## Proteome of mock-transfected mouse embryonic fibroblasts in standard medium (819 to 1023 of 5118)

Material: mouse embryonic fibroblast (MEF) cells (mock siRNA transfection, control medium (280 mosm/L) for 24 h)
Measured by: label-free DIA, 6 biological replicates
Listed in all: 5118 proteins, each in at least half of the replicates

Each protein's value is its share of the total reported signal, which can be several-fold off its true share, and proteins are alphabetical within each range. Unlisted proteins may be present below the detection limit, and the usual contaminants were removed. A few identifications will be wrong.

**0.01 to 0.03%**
Acetoacetyl-CoA synthetase (Aacs)
3-ketoacyl-CoA thiolase, mitochondrial (Acaa2)
Medium-chain specific acyl-CoA dehydrogenase, mitochondrial (Acadm)
Acyl-coenzyme A thioesterase 9, mitochondrial (Acot9)
Actin-like protein 6A (Actl6a)
Alcohol dehydrogenase class-3 (Adh5)
GTP:AMP phosphotransferase AK3, mitochondrial (Ak3)
Aldo-keto reductase family 1 member A1 (Akr1a1)
Delta-aminolevulinic acid dehydratase (Alad)
Annexin A4 (Anxa4)
Annexin A8 (Anxa8)
AP-1 complex subunit beta-1 (Ap1b1/Ap2b1)
ADP-ribosylation factor 5 (Arf5)
Rho GTPase-activating protein 1 (Arhgap1)
ADP-ribosylation factor-like protein 8B (Arl8b)
ATPase family AAA domain-containing protein 3A (Atad3a)
Cyclic AMP-dependent transcription factor ATF-1 (Atf1/Creb1)
ATP synthase F(1) complex subunit epsilon, mitochondrial (Atp5f1e)
ATP synthase peripheral stalk subunit d, mitochondrial (Atp5pd)
V-type proton ATPase subunit B, brain isoform (Atp6v1b2)
Branched-chain-amino-acid aminotransferase, mitochondrial (Bcat2)
BRI3-binding protein (Bri3bp)
Ribosome biogenesis protein BRX1 homolog (Brix1)
Transcription factor BTF3 (Btf3)
Adenylyl cyclase-associated protein 1 (Cap1)
Caveolae-associated protein 2 (Cavin2)
Chromobox protein homolog 5 (Cbx5)
Cell division cycle and apoptosis regulator protein 1 (Ccar1)
Hsp90 co-chaperone Cdc37 (Cdc37)
Tumor suppressor ARF (Cdkn2a)
Chromodomain-helicase-DNA-binding protein 4 (Chd4)
Protein CIP2A (Cip2a)
Clathrin light chain A (Clta)
CCHC-type zinc finger nucleic acid binding protein (Cnbp)
Cytosolic non-specific dipeptidase (Cndp2)
Calponin-2 (Cnn2)
Catechol O-methyltransferase (Comt)
COP9 signalosome complex subunit 4 (Cops4)
Oxygen-dependent coproporphyrinogen-III oxidase, mitochondrial (Cpox)
Protein disulfide isomerase Creld2 (Creld2)
Catenin delta-1 (Ctnnd1)
Lysosomal protective protein (Ctsa)
Cytochrome c1, heme protein, mitochondrial (Cyc1)
Cytoplasmic FMR1-interacting protein 2 (Cyfip2/Cyfip1)
Dolichyl-diphosphooligosaccharide--protein glycosyltransferase subunit DAD1 (Dad1)
Dephospho-CoA kinase domain-containing protein (Dcakd)
Dynactin subunit 2 (Dctn2)
ATP-dependent RNA helicase DDX18 (Ddx18)
Probable ATP-dependent RNA helicase DDX27 (Ddx27)
Spliceosome RNA helicase Ddx39b (Ddx39b)
2,4-dienoyl-CoA reductase [(3E)-enoyl-CoA-producing], mitochondrial (Decr1)
7-dehydrocholesterol reductase (Dhcr7)
Aspartyl aminopeptidase (Dnpep)
Dr1-associated corepressor (Drap1)
Cytoplasmic dynein 1 intermediate chain 2 (Dync1i2)
Cytoplasmic dynein 1 light intermediate chain 1 (Dync1li1)
3-beta-hydroxysteroid-Delta(8),Delta(7)-isomerase (Ebp)
EH domain-containing protein 3 (Ehd3/Ehd1)
Eukaryotic translation initiation factor 4E (Eif4e)
Eukaryotic translation initiation factor 4 gamma 2 (Eif4g2)
Eukaryotic translation initiation factor 5B (Eif5b)
Epoxide hydrolase 1 (Ephx1)
FERM, ARHGEF and pleckstrin domain-containing protein 1 (Farp1)
Phenylalanine--tRNA ligase alpha subunit (Farsa)
Phenylalanine--tRNA ligase beta subunit (Farsb)
Peptidyl-prolyl cis-trans isomerase FKBP3 (Fkbp3)
Peptidyl-prolyl cis-trans isomerase FKBP5 (Fkbp5)
Galactokinase (Galk1)
Stalled ribosome sensor GCN1 (Gcn1)
ATPase GET3 (Get3)
Elongation factor G, mitochondrial (Gfm1)
Growth hormone-inducible transmembrane protein (Ghitm)
GMP synthase [glutamine-hydrolyzing] (Gmps)
COP9 signalosome complex subunit 1 (Gps1)
Glyoxylate reductase/hydroxypyruvate reductase (Grhpr)
Gasdermin-D (Gsdmd)
Eukaryotic peptide chain release factor GTP-binding subunit ERF3B (Gspt2/Gspt1)
Glutathione reductase, mitochondrial (Gsr)
Histone H2A type 2-B (H2ac21)
Histone acetyltransferase type B catalytic subunit (Hat1)
Lymphocyte-specific helicase (Hells)
Hexokinase-1 (Hk1)
Signal peptide peptidase (Hm13)
High mobility group protein B3 (Hmgb3)
3-hydroxyacyl-CoA dehydrogenase type-2 (Hsd17b10)
Peroxisomal multifunctional enzyme type 2 (Hsd17b4)
Isocitrate dehydrogenase [NADP] cytoplasmic (Idh1)
MICOS complex subunit Mic60 (Immt)
Importin-5 (Ipo5)
Inositol-3-phosphate synthase 1 (Isyna1)
Isovaleryl-CoA dehydrogenase, mitochondrial (Ivd)
Junction plakoglobin (Jup)
Kinesin-1 heavy chain (Kif5b)
Importin subunit alpha-1 (Kpna2)
Laminin subunit alpha-5 (Lama5)
LIM and senescent cell antigen-like-containing domain protein 1 (Lims1)
Cell growth-regulating nucleolar protein (Lyar)
S-adenosylmethionine synthase isoform type-2 (Mat2a)
Malectin (Mlec)
Mortality factor 4-like protein 2 (Morf4l2)
mRNA turnover protein 4 homolog (Mrto4)
Mitochondrial carrier homolog 2 (Mtch2)
Monofunctional C1-tetrahydrofolate synthase, mitochondrial (Mthfd1l)
Exosome RNA helicase MTR4 (Mtrex)
Major vault protein (Mvp)
Unconventional myosin-Id (Myo1d)
NAD(P)H-hydrate epimerase (Naxe)
Nicastrin (Ncstn)
Protein NDRG1 (Ndrg1)
NADH dehydrogenase [ubiquinone] 1 beta subcomplex subunit 11, mitochondrial (Ndufb11)
Protein Niban 2 (Niban2)
Nidogen-1 (Nid1)
Nidogen-2 (Nid2)
MKI67 FHA domain-interacting nucleolar phosphoprotein (Nifk)
Protein NipSnap homolog 1 (Nipsnap1)
H/ACA ribonucleoprotein complex subunit 3 (Nop10)
NSFL1 cofactor p47 (Nsfl1c)
Nuclear ubiquitous casein and cyclin-dependent kinase substrate 1 (Nucks1)
Cleavage and polyadenylation specificity factor subunit 5 (Nudt21)
Nuclear transport factor 2 (Nutf2)
Nuclear RNA export factor 1 (Nxf1)
Serine/threonine-protein kinase PAK 2 (Pak2)
Procollagen C-endopeptidase enhancer 1 (Pcolce)
Programmed cell death 6-interacting protein (Pdcd6ip)
PDZ and LIM domain protein 1 (Pdlim1)
Pyridoxal-dependent decarboxylase domain-containing protein 1 (Pdxdc1)
Phosphoribosylformylglycinamidine synthase (Pfas)
Glycerol-3-phosphate phosphatase (Pgp)
Fibrocystin-L (Pkhd1l1)
Procollagen-lysine,2-oxoglutarate 5-dioxygenase 2 (Plod2)
Plexin-B2 (Plxnb2)
Mitochondrial-processing peptidase subunit beta (Pmpcb)
DNA-directed RNA polymerases I, II, and III subunit RPABC1 (Polr2e)
Polyglutamine-binding protein 1 (Pqbp1)
cAMP-dependent protein kinase catalytic subunit alpha (Prkaca/Prkacb)
Ribose-phosphate pyrophosphokinase 2 (Prps2/Prps1)
Protein PRRC2A (Prrc2a)
Protein PRRC2C (Prrc2c)
26S proteasome regulatory subunit 10B (Psmc6)
26S proteasome non-ATPase regulatory subunit 1 (Psmd1)
26S proteasome non-ATPase regulatory subunit 12 (Psmd12)
26S proteasome non-ATPase regulatory subunit 4 (Psmd4)
26S proteasome non-ATPase regulatory subunit 6 (Psmd6)
Prothymosin alpha (Ptma)
Ras-related protein Rab-3B (Rab3b)
Ras-related protein Rab-5C (Rab5c)
E3 SUMO-protein ligase RanBP2 (Ranbp2)
Histone-binding protein RBBP7 (Rbbp7)
RNA-binding protein 14 (Rbm14)
Replication factor C subunit 2 (Rfc2)
Replication factor C subunit 3 (Rfc3)
Replication factor C subunit 4 (Rfc4)
E3 ubiquitin-protein ligase RNF213 (Rnf213)
Replication protein A 70 kDa DNA-binding subunit (Rpa1)
RRP12-like protein (Rrp12)
Protein S100-A10 (S100a10)
Protein S100-A4 (S100a4)
Scaffold attachment factor B1 (Safb)
Deoxynucleoside triphosphate triphosphohydrolase SAMHD1 (Samhd1)
Serine--tRNA ligase, cytoplasmic (Sars1)
Spliceosome associated factor 3, U4/U6 recycling protein (Sart3)
Stearoyl-CoA desaturase 2 (Scd2)
Signal peptidase complex catalytic subunit SEC11A (Sec11a)
Protein transport protein Sec23B (Sec23b)
Protein transport protein Sec31A (Sec31a)
Splicing factor 3A subunit 1 (Sf3a1)
Splicing factor 3A subunit 2 (Sf3a2)
Sideroflexin-3 (Sfxn3)
Serine hydroxymethyltransferase, cytosolic (Shmt1)
Equilibrative nucleoside transporter 1 (Slc29a1)
SWI/SNF-related matrix-associated actin-dependent regulator of chromatin subfamily A member 4 (Smarca4)
Structural maintenance of chromosomes protein 2 (Smc2)
Beta-2-syntrophin (Sntb2)
SNW domain-containing protein 1 (Snw1)
Serine/arginine-rich splicing factor 5 (Srsf5)
Single-stranded DNA-binding protein, mitochondrial (Ssbp1)
Serine-threonine kinase receptor-associated protein (Strap)
Tubulin-specific chaperone A (Tbca)
Tubulin-folding cofactor B (Tbcb)
Very-long-chain enoyl-CoA reductase (Tecr)
Mitochondrial import inner membrane translocase subunit TIM50 (Timm50)
Transmembrane 9 superfamily member 2 (Tm9sf2)
Transmembrane 9 superfamily member 4 (Tm9sf4)
Transmembrane emp24 domain-containing protein 10 (Tmed10)
Voltage-gated monoatomic cation channel TMEM109 (Tmem109)
Transmembrane protein 43 (Tmem43)
Tropomodulin-3 (Tmod3)
Mitochondrial import receptor subunit TOM20 homolog (Tomm20)
Nucleoprotein TPR (Tpr)
Tubulin--tyrosine ligase-like protein 12 (Ttll12)
Tubulin beta-2A chain (Tubb2a/Tubb2b)
Thioredoxin domain-containing protein 5 (Txndc5)
Thioredoxin reductase 1, cytoplasmic (Txnrd1)
SUMO-activating enzyme subunit 2 (Uba2)
NEDD8-conjugating enzyme Ubc12 (Ube2m)
Nucleolar transcription factor 1 (Ubtf)
Ubiquitin carboxyl-terminal hydrolase isozyme L5 (Uchl5)
Ubiquitin recognition factor in ER-associated degradation protein 1 (Ufd1)
E3 ubiquitin-protein ligase UHRF1 (Uhrf1)
Uroplakin-1b (Upk1b)
Uroplakin-3b (Upk3b)
General vesicular transport factor p115 (Uso1)
Ubiquitin carboxyl-terminal hydrolase 5 (Usp5)
Ubiquitin carboxyl-terminal hydrolase 7 (Usp7)
Vacuolar protein sorting-associated protein 26A (Vps26a)